Title: MRM1 Uncharacterized protein, Sus scrofa

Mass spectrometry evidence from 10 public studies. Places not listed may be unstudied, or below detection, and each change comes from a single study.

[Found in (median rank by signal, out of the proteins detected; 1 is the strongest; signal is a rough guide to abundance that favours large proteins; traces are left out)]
- liver | #410 of 5600 (1 study)
- ileal contents | #170 of 270 (1 study)
- oocytes | #520 of 1700 (1 study)
- lung | #1400 of 4600 (1 study)
- kidney | #1200 of 3300 (1 study)
- pancreatic ductal organoids | #2400 of 8300 (1 study)
- IPEC-J2 cells | #1300 of 2000 (1 study)
- IPEC-J2 cells (Sus scrofa with Salmonella enterica) | #1400 of 2100 (1 study)
- lung | #2400 of 6100 (1 study)
- endometrium | #2400 of 5100 (1 study)

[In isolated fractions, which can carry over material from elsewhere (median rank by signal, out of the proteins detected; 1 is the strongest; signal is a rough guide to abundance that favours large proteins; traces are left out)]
- liver, cytosol | #260 of 1300 (1 study)